# Bos taurus TXN2 (Thioredoxin, mitochondrial) [Q95108]

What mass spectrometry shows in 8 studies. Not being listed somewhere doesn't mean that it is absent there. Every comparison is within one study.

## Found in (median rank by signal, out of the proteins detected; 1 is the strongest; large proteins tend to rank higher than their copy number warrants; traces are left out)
corpus luteum	rank 450 of 1700 (1 study)
granulosa cells	rank 1200 of 4100 (1 study)
testis	rank 1400 of 4400 (1 study)
kidney	rank 2000 of 5200 (1 study)
rumen epithelium	rank 1600 of 3000 (1 study)
anterior pituitary	rank 2100 of 3800 (1 study)
submandibular gland	rank 2200 of 3100 (1 study)

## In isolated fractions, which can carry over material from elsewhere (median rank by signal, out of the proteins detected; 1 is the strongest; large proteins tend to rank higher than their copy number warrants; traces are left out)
heart, mitochondria	rank 720 of 3500 (1 study)